Title: Drosophila melanogaster dally Division abnormally delayed protein [Q24114]

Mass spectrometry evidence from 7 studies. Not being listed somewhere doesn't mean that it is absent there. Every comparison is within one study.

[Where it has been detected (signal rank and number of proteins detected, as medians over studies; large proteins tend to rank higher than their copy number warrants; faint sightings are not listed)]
- head	#1500 of 4600 (4 studies, 590 to 1800)
- prepupa	#1900 of 6900 (1 study)
- larva	#2400 of 5100 (2 studies, 2000 to 2800)

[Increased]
- indirect flight muscles of adult Drosophila melanogaster; salm knockdown vs wild type: 1.4x (n=2)
- whole third instar Drosophila melanogaster larvae; POLγ exonuclease-deficient mtDNA mutator vs tamas wild-type control: 1.7x (n=4)